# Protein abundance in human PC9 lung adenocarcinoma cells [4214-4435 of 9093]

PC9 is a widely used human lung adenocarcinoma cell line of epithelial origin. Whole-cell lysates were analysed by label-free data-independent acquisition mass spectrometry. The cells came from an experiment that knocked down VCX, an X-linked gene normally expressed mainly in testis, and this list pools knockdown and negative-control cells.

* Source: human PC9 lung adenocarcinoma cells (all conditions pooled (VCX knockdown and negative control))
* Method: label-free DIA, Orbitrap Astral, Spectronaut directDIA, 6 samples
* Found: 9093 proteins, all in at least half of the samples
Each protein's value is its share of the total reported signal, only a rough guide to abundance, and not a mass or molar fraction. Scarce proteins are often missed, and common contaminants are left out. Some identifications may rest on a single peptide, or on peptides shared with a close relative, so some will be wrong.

rank,id,name,amount (ppm),found_in
4214,31377750,YTH domain family protein 1,32,6/6
4215,6679074,nucleoporin-like protein 2,32,6/6
4216,221316747,exophilin-5,32,6/6
4217,188536080,"4-aminobutyrate aminotransferase, mitochondrial precursor",32,6/6
4218,49258196,syntaxin-19,32,6/6
4219,13994261,"39S ribosomal protein L32, mitochondrial precursor",32,6/6
4220,4758442,glia maturation factor beta,32,6/6
4221,157694520,ethylmalonyl-CoA decarboxylase isoform 3,32,6/6
4222,48762942,huntingtin-interacting protein 1-related protein,32,6/6
4223,6005794,PRA1 family protein 2,32,6/6
4224,55741677,histone-lysine N-methyltransferase SETD1A,32,6/6
4225,4557511,death-associated protein kinase 3,32,6/6
4226,153791300,protein SDA1 homolog,32,6/6
4227,31543615,short-chain dehydrogenase/reductase 3,32,6/6
4228,47132589,serine/threonine-protein kinase N1 isoform 2,32,6/6
4229,19923750,ras-related protein Rab-3B,32,6/6
4230,7019551,ubiA prenyltransferase domain-containing protein 1,32,6/6
4231,10835230,metallothionein-1G,32,6/6
4232,11321642,bromodomain-containing protein 1,31,6/6
4233,239048388,transcription factor MafF isoform a,31,6/6
4234,124494240,unconventional myosin-Ic isoform c,31,6/6
4235,457866842,mitochondrial fission factor isoform d,31,6/6
4236,65288071,tensin-3,31,6/6
4237,4826774,ubiquitin-like protein ISG15 precursor,31,6/6
4238,16418351,coiled-coil domain-containing protein 97,31,6/6
4239,5453754,cytoplasmic protein NCK1 isoform 1,31,6/6
4240,21618331,carnitine O-acetyltransferase isoform 1 precursor,31,6/6
4241,61676089,protein FAM83B,31,6/6
4242,305855090,ras-related protein Rab-9A,31,6/6
4243,38372901,transcription factor Sp1 isoform a,31,6/6
4244,72534748,methylthioribose-1-phosphate isomerase isoform 1,31,6/6
4245,122114654,methyltransferase-like protein 16,31,6/6
4246,195972857,rho guanine nucleotide exchange factor 18 isoform b,31,6/6
4247,211904152,glia-derived nexin isoform b precursor,31,6/6
4248,47933397,lanosterol synthase isoform 1,31,6/6
4249,39725938,DNA-directed RNA polymerase III subunit RPC1,31,6/6
4250,113722133,probable helicase senataxin,31,6/6
4251,7706706,sorting nexin-9,31,6/6
4252,21450861,attractin isoform 1 preproprotein,31,6/6
4253,10835240,high mobility group nucleosome-binding domain-containing protein 4,31,6/6
4254,221307494,chromodomain Y-like protein isoform a,31,6/6
4255,387942392,ubiquitin-related modifier 1 homolog isoform c,31,6/6
4256,13124873,core-binding factor subunit beta isoform 2,31,6/6
4257,8923370,CKLF-like MARVEL transmembrane domain-containing protein 6,31,6/6
4258,444909174,upstream stimulatory factor 1 isoform 1,31,6/6
4259,19923951,protein C10,31,6/6
4260,269784613,mitochondrial import inner membrane translocase subunit Tim17-B isoform 1,31,6/6
4261,32967266,merlin isoform 2,31,6/6
4262,5031951,nucleoside diphosphate kinase 6,31,6/6
4263,189083821,inhibitor of growth protein 4 isoform 9,31,6/6
4264,110624787,5'-3' exoribonuclease 1 isoform b,31,6/6
4265,23199983,GPI-anchor transamidase precursor,31,6/6
4266,18677735,protein PRRC1,31,6/6
4267,37674289,vacuolar fusion protein CCZ1 homolog B,31,6/6
4268,110578649,VWFA and cache domain-containing protein 1,31,6/6
4269,23111062,"splicing factor, suppressor of white-apricot homolog isoform 2",31,6/6
4270,126362971,serine/threonine-protein kinase 10,31,6/6
4271,157388943,transmembrane protein 104,31,6/6
4272,8923936,vesicle transport protein USE1,31,6/6
4273,21264602,laminin subunit alpha-5 precursor,31,6/6
4274,13325072,inositol polyphosphate 5-phosphatase OCRL-1 isoform a,31,6/6
4275,62899047,RAD50-interacting protein 1,31,6/6
4276,300934762,coronin-1A,31,6/6
4277,18104959,thioredoxin domain-containing protein 9,31,6/6
4278,5803133,ras-related protein Rab-32,31,6/6
4279,23943912,phosphoinositide 3-kinase regulatory subunit 4,31,6/6
4280,5031639,protein cornichon homolog,31,6/6
4281,21070997,stromal interaction molecule 1 isoform 2 precursor,31,6/6
4282,226371750,speckle targeted PIP5K1A-regulated poly(A) polymerase,31,6/6
4283,4557403,mitochondrial carnitine/acylcarnitine carrier protein,31,6/6
4284,4504859,intermediate conductance calcium-activated potassium channel protein 4,31,6/6
4285,12408654,galactosylgalactosylxylosylprotein 3-beta-glucuronosyltransferase 3,31,6/6
4286,54607086,selenocysteine-specific elongation factor,31,6/6
4287,4557679,protein jagged-1 precursor,31,6/6
4288,23592232,mediator of RNA polymerase II transcription subunit 19,31,6/6
4289,81230485,acyl-coenzyme A thioesterase 1,31,6/6
4290,4557367,bleomycin hydrolase,31,6/6
4291,30089940,Golgin subfamily A member 3 isoform 1,31,6/6
4292,34447229,syntaxin-16 isoform b,31,6/6
4293,18087845,sororin,31,6/6
4294,300863096,cyclin-dependent kinase inhibitor 2A isoform p14ARF,31,6/6
4295,45504382,dnaJ homolog subfamily C member 5,31,6/6
4296,7662274,TOX high mobility group box family member 4,30,6/6
4297,112382257,inaD-like protein,30,6/6
4298,157671927,spermatogenesis-associated protein 5,30,6/6
4299,40254947,thioredoxin-related transmembrane protein 4 precursor,30,6/6
4300,19115964,"1-phosphatidylinositol 4,5-bisphosphate phosphodiesterase delta-3",30,6/6
4301,40789229,"splicing factor, arginine/serine-rich 15 isoform 1",30,6/6
4302,5032013,kinesin-like protein KIF20A,30,6/6
4303,6912242,DCC-interacting protein 13-alpha,30,6/6
4304,38045898,ELKS/Rab6-interacting/CAST family member 1 isoform epsilon,30,6/6
4305,40354197,THAP domain-containing protein 11,30,6/6
4306,19923977,mitochondrial assembly of ribosomal large subunit protein 1,30,6/6
4307,289547541,E3 ubiquitin-protein ligase SHPRH isoform a,30,6/6
4308,50962882,G patch domain-containing protein 8,30,6/6
4309,40317632,diphosphoinositol polyphosphate phosphohydrolase 2 isoform alpha,30,6/6
4310,162287326,tyrosine-protein kinase Lyn isoform B,30,6/6
4311,149588928,SLAIN motif-containing protein 2,30,6/6
4312,51558774,"ATP synthase subunit s, mitochondrial isoform a precursor",30,6/6
4313,189409150,charged multivesicular body protein 5 isoform 1,30,6/6
4314,11968023,zinc finger protein 106,30,6/6
4315,96974985,coiled-coil and C2 domain-containing protein 1A,30,6/6
4316,7656900,rho-related GTP-binding protein RhoD,30,6/6
4317,109389358,transcription factor AP-2-alpha isoform c,30,6/6
4318,154816184,transmembrane protein 55B isoform 2,30,6/6
4319,311771583,LY75-CD302 fusion protein isoform 1 precursor,30,6/6
4320,5729772,ceroid-lipofuscinosis neuronal protein 5,30,6/6
4321,13489087,leukocyte elastase inhibitor,30,6/6
4322,150421681,probable phospholipid-transporting ATPase IH isoform b,30,6/6
4323,13129048,SOSS complex subunit B1,30,6/6
4324,6005952,"beta-1,4-galactosyltransferase 7",30,6/6
4325,33383241,membrane-associated tyrosine- and threonine-specific cdc2-inhibitory kinase isoform 1,30,6/6
4326,255760066,COP9 signalosome complex subunit 7a,30,6/6
4327,75709194,BRISC and BRCA1-A complex member 1,30,6/6
4328,20143480,phosphatidate cytidylyltransferase 2,30,6/6
4329,304434672,"GDP-Man:Man(3)GlcNAc(2)-PP-Dol alpha-1,2-mannosyltransferase",30,6/6
4330,61097912,nucleolar MIF4G domain-containing protein 1,30,6/6
4331,224591401,phosphatidylinositol 4-kinase type 2-beta,30,6/6
4332,20162550,protein phosphatase 1 regulatory subunit 14B,30,6/6
4333,6912664,"NAD-dependent protein deacylase sirtuin-5, mitochondrial isoform 1",30,6/6
4334,410442515,myocyte-specific enhancer factor 2D isoform 2,30,6/6
4335,270132744,WW domain-containing transcription regulator protein 1,30,6/6
4336,87578394,microtubule-associated protein 2 isoform 5,30,6/6
4337,46048234,nucleolar protein 8 isoform a,30,6/6
4338,47519420,"reticulon-4-interacting protein 1, mitochondrial precursor",30,6/6
4339,51173878,tRNA (uracil-5-)-methyltransferase homolog A isoform a,30,6/6
4340,34447231,bifunctional 3'-phosphoadenosine 5'-phosphosulfate synthase 2 isoform a,30,6/6
4341,8923040,CDKN2A-interacting protein,30,6/6
4342,240255483,extracellular sulfatase Sulf-2 isoform a precursor,30,6/6
4343,110227626,sodium/hydrogen exchanger 6 isoform a precursor,30,6/6
4344,53828918,geranylgeranyl transferase type-2 subunit alpha,30,6/6
4345,20336209,transcriptional regulator ATRX isoform 1,30,6/6
4346,222418637,putative golgin subfamily A member 6-like protein 6,30,6/6
4347,4504813,CD82 antigen isoform 1,30,6/6
4348,300116159,origin recognition complex subunit 4 isoform 1,30,6/6
4349,24308269,SOSS complex subunit C,30,6/6
4350,5729838,YEATS domain-containing protein 4,30,6/6
4351,109948265,UDP-galactose translocator isoform c,30,6/6
4352,51873064,lysosomal alpha-mannosidase isoform 1 precursor,30,6/6
4353,194294521,intersectin-2 isoform 1,30,6/6
4354,28872761,myotubularin-related protein 1,30,6/6
4355,12056971,anaphase-promoting complex subunit 1,30,6/6
4356,56687498,dnaJ homolog subfamily C member 16 precursor,30,6/6
4357,120952851,WASH complex subunit strumpellin,30,6/6
4358,154354962,mitochondrial inner membrane protein isoform 2,30,6/6
4359,194248077,Krueppel-like factor 4,30,6/6
4360,56676399,N-terminal Xaa-Pro-Lys N-methyltransferase 1,30,6/6
4361,146198640,glycerophosphodiester phosphodiesterase domain-containing protein 3,30,6/6
4362,7662126,signal-induced proliferation-associated 1-like protein 1,30,6/6
4363,113205075,transmembrane protein 237 isoform a,30,6/6
4364,209180481,E3 ubiquitin-protein ligase Hakai,30,6/6
4365,389565509,TBC1 domain family member 2A isoform 1,30,6/6
4366,41152097,A-kinase anchor protein 17A isoform 1,30,6/6
4367,63055059,SH3 and PX domain-containing protein 2B,30,6/6
4368,10337595,protein phosphatase 1A isoform 1,30,6/6
4369,5031767,heat shock factor protein 1,30,6/6
4370,320118898,cathepsin L2 preproprotein,30,6/6
4371,8923598,PIH1 domain-containing protein 1,30,6/6
4372,8393009,vacuolar protein sorting-associated protein 51 homolog,30,6/6
4373,45439370,serine/threonine-protein kinase TAO1 isoform 1,30,6/6
4374,269973863,kelch-like protein 13 isoform b,30,6/6
4375,302370946,peroxisomal biogenesis factor 19 isoform c,30,6/6
4376,22547186,"serine hydroxymethyltransferase, cytosolic isoform 1",30,6/6
4377,8922461,trimeric intracellular cation channel type B,30,6/6
4378,13676857,heat shock-related 70 kDa protein 2,30,6/6
4379,21735604,"39S ribosomal protein L30, mitochondrial precursor",30,6/6
4380,85362735,oxysterols receptor LXR-beta isoform 1,30,6/6
4381,38524616,long-chain fatty acid transport protein 1,30,6/6
4382,238908499,sciellin isoform 1,30,6/6
4383,13129078,tether containing UBX domain for GLUT4 isoform 1,30,6/6
4384,133922609,MAU2 chromatid cohesion factor homolog,29,6/6
4385,66346674,vacuolar protein sorting-associated protein 13A isoform A,29,6/6
4386,109689720,acyl-CoA-binding domain-containing protein 5 isoform 2,29,6/6
4387,4507145,sorting nexin-4,29,6/6
4388,109659841,ubiquitin domain-containing protein 2,29,6/6
4389,25777643,small conductance calcium-activated potassium channel protein 1,29,5/6
4390,5729862,histone RNA hairpin-binding protein,29,6/6
4391,4505723,peroxisome biogenesis factor 13,29,6/6
4392,209862879,NIF3-like protein 1 isoform 1,29,6/6
4393,164607128,solute carrier family 35 member E1,29,6/6
4394,51896031,UPF0600 protein C5orf51,29,6/6
4395,5730037,exocyst complex component 5,29,6/6
4396,4885637,target of Myb protein 1 isoform 1,29,6/6
4397,28557745,zinc-binding alcohol dehydrogenase domain-containing protein 2,29,6/6
4398,166197708,THUMP domain-containing protein 3,29,6/6
4399,323362944,lysosomal thioesterase PPT2 isoform b precursor,29,6/6
4400,219842244,periphilin-1 isoform 6,29,6/6
4401,54860079,rho GTPase-activating protein 17 isoform 1,29,6/6
4402,22094079,zinc finger HIT domain-containing protein 3,29,6/6
4403,21361875,protein LTV1 homolog,29,6/6
4404,116063534,ankyrin repeat domain-containing protein 27,29,6/6
4405,34335262,protein kinase C-binding protein 1 isoform a,29,6/6
4406,40068497,FAST kinase domain-containing protein 3,29,6/6
4407,116734706,interferon regulatory factor 2-binding protein 2 isoform B,29,6/6
4408,4502857,cyclin-dependent kinases regulatory subunit 1,29,6/6
4409,229577436,spermatogenesis-associated protein 5-like protein 1,29,6/6
4410,507834119,ADP-ribosylation factor-like protein 6-interacting protein 4 isoform 1,29,6/6
4411,157817073,cyclin-dependent kinase 12 isoform 2,29,6/6
4412,62988276,mitochondrial ribonuclease P protein 3 isoform 1 precursor,29,6/6
4413,109255243,lysine-specific demethylase 5C isoform 1,29,6/6
4414,24308211,integrator complex subunit 2,29,6/6
4415,93277074,ribonuclease P protein subunit p25,29,6/6
4416,251831117,NADH dehydrogenase subunit 5,29,6/6
4417,187761373,E3 ubiquitin-protein ligase ARIH1,29,6/6
4418,36287110,FGFR1 oncogene partner isoform b,29,6/6
4419,5454102,transforming acidic coiled-coil-containing protein 3,29,6/6
4420,39995076,trafficking protein particle complex subunit 11 isoform a,29,6/6
4421,296923776,ubiquinol-cytochrome c reductase complex chaperone CBP3 homolog isoform b,29,6/6
4422,266456254,alpha-methylacyl-CoA racemase isoform 3,29,6/6
4423,4507171,SPARC precursor,29,6/6
4424,46447823,NFATC2-interacting protein,29,6/6
4425,38683807,ankyrin repeat domain-containing protein 17 isoform a,29,6/6
4426,41872500,diacylglycerol kinase alpha,29,6/6
4427,4826665,copper chaperone for superoxide dismutase,29,6/6
4428,52485606,formin-like protein 2,29,6/6
4429,62955829,transmembrane protein C9orf123,29,6/6
4430,14327896,G2/mitotic-specific cyclin-B1,29,6/6
4431,268370293,"valine--tRNA ligase, mitochondrial isoform 2 precursor",29,6/6
4432,5174449,histone H1x,29,6/6
4433,4506301,tyrosine-protein phosphatase non-receptor type 9,29,6/6
4434,30025026,osteopetrosis-associated transmembrane protein 1,29,6/6
4435,150417986,brefeldin A-inhibited guanine nucleotide-exchange protein 2,29,6/6